Title: Trim10 (Tripartite motif-containing protein 10), Mus musculus

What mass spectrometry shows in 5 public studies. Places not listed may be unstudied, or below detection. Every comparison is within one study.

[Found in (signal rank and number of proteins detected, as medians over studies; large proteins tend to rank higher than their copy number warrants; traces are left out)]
- reticulocytes: #950 of 2000 (1 study)
- spleen: #3900 of 8300 (2 studies, 2800 to 5000)
- femur: #3900 of 6200 (1 study)

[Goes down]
- tibial bone marrow of adult male C57BL/6JCrl mice | adenine-induced chronic kidney disease vs control diet, both vehicle-treated | 1.9× (n=5)
- brain of C57BL/6J mice | 4 weeks vs 1 week of age | 1.5× (n=9)
- sorted blood reticulocytes of mice | Maea conditional knockout vs wild type | 1.5× (n=3)
- sorted blood reticulocytes of mice | Ypel5 conditional knockout vs wild type | 1.3× (n=3)
- sorted blood reticulocytes of mice | Ube2h conditional knockout (Vav1-Cre) vs wild type | 1.7× (n=3)
- sorted blood reticulocytes of mice | Maea conditional knockout (Vav1-Cre) vs wild type | 1.8× (n=2)
- spleen of C57BL/6J mice | 4 weeks vs 1 week of age | 1.7× (n=10)